## CAPZA2 – F-actin-capping protein subunit alpha-2 in Oryctolagus cuniculus

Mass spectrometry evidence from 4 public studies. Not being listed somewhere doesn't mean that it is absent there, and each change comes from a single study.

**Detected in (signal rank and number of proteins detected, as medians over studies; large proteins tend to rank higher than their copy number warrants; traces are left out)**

  heart left ventricle  rank 670 of 4300 (1 study)
  adipose-derived mesenchymal stem cells  rank 860 of 1800 (1 study)

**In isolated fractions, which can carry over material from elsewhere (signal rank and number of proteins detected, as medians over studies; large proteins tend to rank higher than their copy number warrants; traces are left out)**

  brain, extracellular vesicles  rank 180 of 1600 (1 study)
  sperm, membranes  rank 200 of 680 (1 study)